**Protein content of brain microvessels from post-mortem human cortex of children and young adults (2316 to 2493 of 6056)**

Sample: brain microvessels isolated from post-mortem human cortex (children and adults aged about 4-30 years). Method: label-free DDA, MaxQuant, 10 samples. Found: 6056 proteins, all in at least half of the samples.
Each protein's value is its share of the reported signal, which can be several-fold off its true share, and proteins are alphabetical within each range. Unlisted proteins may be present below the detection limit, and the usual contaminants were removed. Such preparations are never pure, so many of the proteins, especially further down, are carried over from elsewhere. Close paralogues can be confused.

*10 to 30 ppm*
- ABHD11, sn-1-specific diacylglycerol lipase ABHD11 — usual location: mitochondrion
- ABI3BP, Target of Nesh-SH3 — usual location: secreted
- ACSL1, Long-chain-fatty-acid--CoA ligase 1 — usual location: mitochondrion and peroxisome
- ACTN4
- ADGRF5, Adhesion G protein-coupled receptor F5 — usual location: cell membrane
- ADRM1, Proteasomal ubiquitin receptor ADRM1 — usual location: cytoplasm and nucleus
- AGPS, Alkyldihydroxyacetonephosphate synthase, peroxisomal — usual location: peroxisome
- AIMP1, Aminoacyl tRNA synthase complex-interacting multifunctional protein 1 — usual location: nucleus and cytoplasm
- AK2, Adenylate kinase 2, mitochondrial — usual location: mitochondrion
- AKAP8L, A-kinase anchor protein 8-like — usual location: nucleus and pml body
- ALDH5A1, Succinate-semialdehyde dehydrogenase, mitochondrial — usual location: mitochondrion
- ALG11, GDP-Man:Man(3)GlcNAc(2)-PP-Dol alpha-1,2-mannosyltransferase — usual location: endoplasmic reticulum
- ALG9, Alpha-1,2-mannosyltransferase ALG9 — usual location: endoplasmic reticulum
- AP3M1, AP-3 complex subunit mu-1 — usual location: Golgi and cytoplasmic vesicle membrane
- APOA2, Apolipoprotein A-II — usual location: secreted
- APPL2, DCC-interacting protein 13-beta — usual location: early endosome membrane and nucleus
- ARHGAP29, Rho GTPase-activating protein 29
- ARMC8, Armadillo repeat-containing protein 8 — usual location: nucleus and cytoplasm
- ARPC1A, Actin-related protein 2/3 complex subunit 1A — usual location: cytoplasm and cytoskeleton
- ASAP1, Arf-GAP with SH3 domain, ANK repeat and PH domain-containing protein 1 — usual location: cytoplasm and membrane
- AUP1, Lipid droplet-regulating VLDL assembly factor AUP1 — usual location: endoplasmic reticulum and lipid droplet
- BCAS3, BCAS3 microtubule associated cell migration factor — usual location: nucleus and cytoplasm
- BOLA1, BolA-like protein 1 — usual location: mitochondrion
- BTF3, Transcription factor BTF3 — usual location: cytoplasm and nucleus
- CBX3, Chromobox protein homolog 3 — usual location: nucleus
- CCDC6, Coiled-coil domain-containing protein 6 — usual location: cytoplasm and cytoskeleton
- CD82, CD82 antigen — usual location: cell membrane and cytoplasmic vesicle
- CDC5L, Cell division cycle 5-like protein — usual location: nucleus and cytoplasm
- CDH2, Cadherin-2 — usual location: cell membrane and sarcolemma
- CHMP1A, Charged multivesicular body protein 1a — usual location: cytoplasm and endosome membrane
- CHMP3, Charged multivesicular body protein 3 — usual location: cytoplasm and cytosol
- COPS4, COP9 signalosome complex subunit 4 — usual location: cytoplasm and nucleus
- COX7A1, Cytochrome c oxidase subunit 7A1, mitochondrial — usual location: mitochondrion
- CPD, Carboxypeptidase D — usual location: cell membrane
- CPSF1, Cleavage and polyadenylation specificity factor subunit 1 — usual location: nucleus and nucleoplasm
- CPSF3, Cleavage and polyadenylation specificity factor subunit 3 — usual location: nucleus
- CREG1, Protein CREG1 — usual location: secreted
- CST3, Cystatin-C — usual location: secreted
- CSTF1, Cleavage stimulation factor subunit 1 — usual location: nucleus
- CYTH3, Cytohesin-3 — usual location: cytoplasm and cytosol
- DDX24, ATP-dependent RNA helicase DDX24 — usual location: cytoplasm and nucleus
- DERL1, Derlin-1 — usual location: endoplasmic reticulum
- DIRAS2, GTP-binding protein Di-Ras2 — usual location: cell membrane
- EDNRA, Endothelin-1 receptor — usual location: cell membrane
- EIF2S2, Eukaryotic translation initiation factor 2 subunit 2 — usual location: cytoplasm and cytosol
- ELAVL4, ELAV-like protein 4 — usual location: cytoplasm and perikaryon
- ELMO1, Engulfment and cell motility protein 1 — usual location: cytoplasm and cell membrane
- EML1, Echinoderm microtubule-associated protein-like 1 — usual location: cytoplasm and perinuclear region
- ERAP1, Endoplasmic reticulum aminopeptidase 1 — usual location: endoplasmic reticulum
- FAM169A, Soluble lamin-associated protein of 75 kDa — usual location: nucleus
- FAM234A, Protein FAM234A — usual location: membrane
- FBXO41, F-box only protein 41
- FCSK, L-fucose kinase
- FKBP10, Peptidyl-prolyl cis-trans isomerase FKBP10 — usual location: endoplasmic reticulum
- FKBP15, FK506-binding protein 15 — usual location: cytoplasm and cell projection
- GALNT2, Polypeptide N-acetylgalactosaminyltransferase 2 — usual location: Golgi and secreted
- GPX1, Glutathione peroxidase 1 — usual location: cytoplasm and mitochondrion
- GUCY1A2, Guanylate cyclase soluble subunit alpha-2 — usual location: cytoplasm
- GUCY1B1, Guanylate cyclase soluble subunit beta-1 — usual location: cytoplasm
- GULP1, PTB domain-containing engulfment adapter protein 1 — usual location: cytoplasm
- H2BC26, Histone H2B type 3-B — usual location: nucleus and chromosome
- HNRNPAB, Heterogeneous nuclear ribonucleoprotein A/B — usual location: nucleus and cytoplasm
- HOOK3, Protein Hook homolog 3 — usual location: cytoplasm and cytoskeleton
- HSBP1, Heat shock factor-binding protein 1 — usual location: nucleus
- IFI44, Interferon-induced protein 44 — usual location: cytoplasm
- IFI44L, Interferon-induced protein 44-like — usual location: cytoplasm
- IMPDH1, Inosine-5'-monophosphate dehydrogenase 1 — usual location: cytoplasm and nucleus
- IQSEC2, IQ motif and SEC7 domain-containing protein 2 — usual location: cytoplasm
- IRAG1, Inositol 1,4,5-triphosphate receptor associated 1 — usual location: cytoplasm and perinuclear region
- ITGB3, Integrin beta-3 — usual location: cell membrane and cell projection
- ITM2A, Integral membrane protein 2A — usual location: membrane
- IVD, Isovaleryl-CoA dehydrogenase, mitochondrial — usual location: mitochondrion
- KIAA0513, Uncharacterized protein KIAA0513 — usual location: cytoplasm
- LAMTOR1, Ragulator complex protein LAMTOR1 — usual location: lysosome and late endosome membrane
- LAMTOR3, Ragulator complex protein LAMTOR3 — usual location: late endosome membrane
- LRRC8A, Volume-regulated anion channel subunit LRRC8A — usual location: cell membrane and lysosome
- LRRFIP2, Leucine-rich repeat flightless-interacting protein 2
- LRRTM4, Leucine-rich repeat transmembrane neuronal protein 4 — usual location: cell membrane and postsynaptic cell membrane
- M0QYT0, RRM domain-containing protein
- MAMDC2, MAM domain-containing protein 2 — usual location: secreted and extracellular space
- MAP1LC3A, Microtubule-associated protein 1 light chain 3 alpha — usual location: cytoplasmic vesicle and autophagosome membrane
- MAP7D1, MAP7 domain-containing protein 1 — usual location: cytoplasm and cytoskeleton
- MAPK14, Mitogen-activated protein kinase 14 — usual location: cytoplasm and nucleus
- MIF, Macrophage migration inhibitory factor — usual location: secreted and cytoplasm
- MRE11, Double-strand break repair protein MRE11 — usual location: nucleus and chromosome
- MRI1, Methylthioribose-1-phosphate isomerase — usual location: nucleus and cytoplasm
- MTMR2, Phosphatidylinositol-3,5-bisphosphate 3-phosphatase MTMR2 — usual location: cytoplasm and early endosome membrane
- MYL1, Myosin light chain 1/3, skeletal muscle isoform
- NAGK, N-acetyl-D-glucosamine kinase
- NEDD4L, E3 ubiquitin-protein ligase NEDD4-like — usual location: cytoplasm and Golgi
- NRXN1, Neurexin-1 — usual location: presynaptic cell membrane
- NRXN3, Neurexin-3 — usual location: presynaptic cell membrane
- OPCML, Opioid-binding protein/cell adhesion molecule — usual location: cell membrane
- PAK1, Serine/threonine-protein kinase PAK 1 — usual location: cytoplasm and cell junction
- PAK3, Serine/threonine-protein kinase PAK 3 — usual location: cytoplasm
- PARP9, Protein mono-ADP-ribosyltransferase PARP9 — usual location: cytoplasm and cytosol
- PCCB, Propionyl-CoA carboxylase beta chain, mitochondrial — usual location: mitochondrion
- PDLIM4, PDZ and LIM domain protein 4 — usual location: cytoplasm and cytoskeleton
- PDPK1, 3-phosphoinositide-dependent protein kinase 1 — usual location: cytoplasm and nucleus
- PEX11B, Peroxisomal membrane protein 11B — usual location: peroxisome
- PF4/PF4V1, Platelet factor 4 — usual location: secreted
- PIEZO1, Piezo-type mechanosensitive ion channel component 1 — usual location: endoplasmic reticulum and cell membrane
- PITHD1, PITH domain-containing protein 1 — usual location: cytoplasm
- PLAT, Tissue-type plasminogen activator — usual location: secreted and extracellular space
- PLEKHA2, Pleckstrin homology domain-containing family A member 2 — usual location: cytoplasm and cell membrane
- PLOD1, Procollagen-lysine,2-oxoglutarate 5-dioxygenase 1 — usual location: rough endoplasmic reticulum membrane
- PPME1, Protein phosphatase methylesterase 1
- PROS1, Vitamin K-dependent protein S — usual location: secreted
- PRPF31, U4/U6 small nuclear ribonucleoprotein Prp31 — usual location: nucleus and cajal body
- PRPF4, U4/U6 small nuclear ribonucleoprotein Prp4 — usual location: nucleus
- PSMA6, Proteasome subunit alpha type-6 — usual location: cytoplasm and nucleus
- PTBP3, Polypyrimidine tract-binding protein 3
- PTPRA, Receptor-type tyrosine-protein phosphatase alpha — usual location: cell membrane and cell junction
- PTPRK, Receptor-type tyrosine-protein phosphatase kappa — usual location: cell junction and adherens junction
- QRICH1, Transcriptional regulator QRICH1 — usual location: nucleus and cytoplasm
- RAE1, mRNA export factor RAE1 — usual location: cytoplasm and nucleus
- RALBP1, RalA-binding protein 1 — usual location: cell membrane and cytoplasm
- RANGAP1, Ran GTPase-activating protein 1 — usual location: cytoplasm and nucleus
- RAP1B/RAP1BL, Ras-related protein Rap-1b — usual location: cell membrane and cytoplasm
- RBBP7, Histone-binding protein RBBP7 — usual location: nucleus
- RBM15, RNA-binding protein 15 — usual location: nucleus and nucleoplasm
- RECQL, ATP-dependent DNA helicase Q1 — usual location: nucleus
- RETREG2, Reticulophagy regulator 2 — usual location: endoplasmic reticulum
- RETREG3, Reticulophagy regulator 3 — usual location: endoplasmic reticulum
- RGS6, Regulator of G-protein signaling 6 — usual location: cytoplasm and cytosol
- RHBDF1, Inactive rhomboid protein 1 — usual location: endoplasmic reticulum and Golgi
- RRAGA, Ras-related GTP-binding protein A — usual location: cytoplasm and nucleus
- RSL1D1, Ribosomal L1 domain-containing protein 1 — usual location: nucleus and nucleolus
- RUFY1, RUN and FYVE domain-containing protein 1 — usual location: early endosome membrane
- RYR2, Ryanodine receptor 2 — usual location: sarcoplasmic reticulum membrane
- SART1, U4/U6.U5 tri-snRNP-associated protein 1 — usual location: nucleus
- SBF2, Myotubularin-related protein 13 — usual location: cytoplasm and perinuclear region
- SCO1, Protein SCO1 homolog, mitochondrial — usual location: mitochondrion
- SESTD1, SEC14 domain and spectrin repeat-containing protein 1
- SF3B6, Splicing factor 3B subunit 6 — usual location: nucleus
- SH3BGRL3, SH3 domain-binding glutamic acid-rich-like protein 3 — usual location: cytoplasm and cytosol
- SKIC8, Superkiller complex protein 8 — usual location: nucleus and cytoplasm
- SLC25A20, Mitochondrial carnitine/acylcarnitine carrier protein — usual location: mitochondrion
- SLC30A3, Probable proton-coupled zinc antiporter SLC30A3 — usual location: cytoplasmic vesicle and secretory vesicle
- SLC30A9, Proton-coupled zinc antiporter SLC30A9, mitochondrial — usual location: mitochondrion and nucleus
- SLC39A10, Zinc transporter ZIP10 — usual location: cell membrane and apical cell membrane
- SLC4A10, Sodium-driven chloride bicarbonate exchanger — usual location: basolateral cell membrane and apical cell membrane
- SMAD5, Mothers against decapentaplegic homolog 5 — usual location: cytoplasm and nucleus
- SMPD4, Sphingomyelin phosphodiesterase 4 — usual location: endoplasmic reticulum and Golgi
- SNX17, Sorting nexin-17 — usual location: cytoplasm and early endosome
- SNX4, Sorting nexin-4 — usual location: early endosome membrane
- SNX5, Sorting nexin-5 — usual location: endosome and early endosome
- SORT1, Sortilin — usual location: Golgi and endosome membrane
- SPAG9, C-Jun-amino-terminal kinase-interacting protein 4 — usual location: cytoplasm and perinuclear region
- SPATA31G1, Spermatogenesis-associated protein 31G1
- SPEN, Msx2-interacting protein — usual location: nucleus
- STRIP1, Striatin-interacting protein 1 — usual location: cytoplasm
- STX3, Syntaxin-3 — usual location: apical cell membrane and nucleus
- STX5, Syntaxin-5 — usual location: endoplasmic reticulum and Golgi
- SYMPK, Symplekin — usual location: cytoplasm and cytoskeleton
- TANC2, Protein TANC2 — usual location: cell projection and dendritic spine
- TBK1, Serine/threonine-protein kinase TBK1 — usual location: cytoplasm
- TES, Testin — usual location: cytoplasm and cell junction
- TM9SF4, Transmembrane 9 superfamily member 4 — usual location: membrane and Golgi
- TOM1, Target of Myb1 membrane trafficking protein — usual location: cytoplasm and endosome membrane
- TRAM1, Translocating chain-associated membrane protein 1 — usual location: endoplasmic reticulum
- TRPM4, Transient receptor potential cation channel subfamily M member 4 — usual location: cell membrane and endoplasmic reticulum
- TRPV2, Transient receptor potential cation channel subfamily V member 2 — usual location: cell membrane and cytoplasm
- TSFM, Elongation factor Ts, mitochondrial — usual location: mitochondrion
- TTC28, Tetratricopeptide repeat protein 28 — usual location: cytoplasm and cytoskeleton
- TUBA1C, Tubulin alpha-1C chain — usual location: cytoplasm and cytoskeleton
- TUBAL3, Tubulin alpha chain-like 3 — usual location: cytoplasm and cytoskeleton
- TUBGCP3, Gamma-tubulin complex component 3 — usual location: cytoplasm and cytoskeleton
- UBA6, Ubiquitin-like modifier-activating enzyme 6
- UBA7, Ubiquitin-like modifier-activating enzyme 7 — usual location: cytoplasm and nucleus
- UBE2O, (E3-independent) E2 ubiquitin-conjugating enzyme — usual location: cytoplasm and nucleus
- UBE4A, Ubiquitin conjugation factor E4 A — usual location: cytoplasm
- VPS4A, Vacuolar protein sorting-associated protein 4A — usual location: late endosome membrane and midbody
- WDR18, WD repeat-containing protein 18 — usual location: nucleus and nucleolus
- WRNIP1, ATPase WRNIP1 — usual location: nucleus and cytoplasm
- XAB2, Pre-mRNA-splicing factor SYF1 — usual location: nucleus
- XPNPEP1, Xaa-Pro aminopeptidase 1 — usual location: cytoplasm and cytosol
- ZNF143, Zinc finger protein 143 — usual location: nucleus